Title: Mpzl1 – Myelin protein zero-like protein 1 in Mus musculus [Q3TEW6]

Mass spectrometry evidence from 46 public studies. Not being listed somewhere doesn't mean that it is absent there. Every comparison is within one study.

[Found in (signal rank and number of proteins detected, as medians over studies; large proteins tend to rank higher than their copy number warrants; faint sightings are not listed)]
  Hepa 1-6 cells  #1400 of 4500 (1 study)
  spinal cord stem cell cultures  #2800 of 7700 (1 study)
  cortex  #2700 of 6700 (1 study)
  hepatoma cells  #3500 of 8600 (1 study)
  NIH-3T3 cells  #3300 of 6800 (1 study)
  sciatic nerve  #3300 of 6700 (4 studies, 2500 to 3700)
  hippocampal neurons  #3800 of 7300 (2 studies, 2800 to 4800)
  embryonic cerebral cortex  #3600 of 5300 (1 study)
  primary neurons  #4800 of 9200 (1 study)
  cortical neurons  #4200 of 7000 (2 studies, 3700 to 4700)
  pancreatic cancer cells  #4300 of 7100 (1 study)
  colon epithelium (Mus musculus with Citrobacter rodentium)  #4200 of 6300 (1 study)
  splenic red pulp macrophages  #4200 of 6400 (1 study)
  dorsal root ganglion  #4700 of 7900 (3 studies, 3500 to 5300)
  anterior presomitic mesoderm  #4800 of 7800 (1 study)
  lung  #5300 of 9100 (2 studies, 4600 to 6000)
  embryo head  #4900 of 7400 (1 study)
  posterior presomitic mesoderm  #5100 of 7400 (1 study)
  somites  #5300 of 7800 (1 study)
  testis  #5900 of 9600 (2 studies, 5400 to 6400)
  kidney glomerulus  #6000 of 8800 (1 study)
  embryonic fibroblasts  #6000 of 8800 (1 study)

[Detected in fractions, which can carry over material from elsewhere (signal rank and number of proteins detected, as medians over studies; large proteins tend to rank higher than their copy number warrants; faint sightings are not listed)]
  B16-F1R2 cells, extracellular vesicles  #41 of 1500 (1 study)
  B16-F1 cells, extracellular vesicles  #66 of 1500 (1 study)
  B16-F10 cells, extracellular vesicles  #84 of 1400 (2 studies, 76 to 92)
  embryonic fibroblasts, cell surface  #160 of 570 (1 study)
  E0771 LM2 cells, plasma membrane  #870 of 3300 (1 study)
  brain microvessels, microvascular fragments  #1700 of 9100 (1 study)

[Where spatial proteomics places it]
  plasma membrane  E14TG2a cells

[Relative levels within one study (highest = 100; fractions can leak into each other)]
  fractions of neural stem cells: nucleus 100, whole 67, cytosol 39
  fractions of 4T1 cells: small extracellular vesicles 100, motile vesicles 32, blebbisomes 21, large extracellular vesicles 17, down to 2800 g pellet 11

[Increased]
  Compound 27 Elovl1 inhibitor (7 days) vs vehicle [membrane fraction of bone marrow cells from INR leukemic mice co-cultured with bone marrow endothelial cells]: 2.7× (n=3)
  CYLD-deficient vs wild-type, day 3 of reprogramming [mouse embryonic fibroblasts and early iPSC colonies during reprogramming with Yamanaka factors]: quantified only in KO day 3 (n=3)
  early pachytene vs zygotene spermatocytes [sorted male germ cells from mouse testis]: 3.8× (n=3)

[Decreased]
  C. rodentium-attached vs non-attached cells, wild-type infection at 6 dpi [EpCAM+ colonic epithelial cells sorted from distal colon of C57BL/6 mice]: 2× (n=3)
  C. rodentium-attached vs non-attached cells, CRM12 infection at 6 dpi [EpCAM+ colonic epithelial cells sorted from distal colon of C57BL/6 mice]: 1.6× (n=3)
  200 nM halofuginone (5 h) vs untreated, in eIF2α S/S cells [mouse embryonic fibroblasts with wild-type eIF2α (S/S)]: 1.5× (n=2)
  200 nM halofuginone (5 h) vs untreated, in eIF2α A/A cells [mouse embryonic fibroblasts with non-phosphorylatable eIF2α (S51A, A/A)]: 1.4× (n=2)
  Ndufs4 knockout vs non-targeting control [allograft tumors of mouse melanoma cells grown in C57BL/6 mice]: 1.6× (n=4)
  spared nerve injury vs sham surgery, 14 days after [sciatic nerve of 4-week-old male mice]: 1.7× (n=6)

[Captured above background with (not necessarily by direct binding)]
  TMEM192-3xHA anti-HA LysoIP vs untagged background, cells without human APOE [anti-HA lysosome immunoprecipitates from mouse Neuro-2a neuroblastoma cells]: 6.6× (n=3)

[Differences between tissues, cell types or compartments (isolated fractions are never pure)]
  MoVes vs small EVs [extracellular vesicles from mouse 4T1 breast cancer cells]: 2.7× lower (n=3)
  MoVes vs large EVs [extracellular vesicles from mouse 4T1 breast cancer cells]: 1.6× higher (n=3)
  cranial vs spinal motor neurons, both untreated at 0 h [Mus musculus]: 2× higher (n=2)
  nucleus vs cytosol [mouse neural stem cells]: 2.2× higher (n=4)

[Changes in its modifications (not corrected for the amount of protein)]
  S210 phosphorylation (Q3TEW6): HBSS starvation (1 h) vs fed DMEM, in ULK1-re-expressing cells [ULK1/ULK2 double knockout mouse embryonic fibroblasts]: 1.6× lower (n=5)
  Y264 phosphorylation (Q3TEW6): HBSS starvation (1 h) vs fed DMEM, in ULK1-re-expressing cells [ULK1/ULK2 double knockout mouse embryonic fibroblasts]: 1.9× higher (n=5)
  Y264 phosphorylation (Q3TEW6): Fgfr2 lacking exon 18 vs full-length Fgfr2 [mouse NMuMG mammary epithelial cells stably expressing the indicated construct]: 2.2× higher (n=4)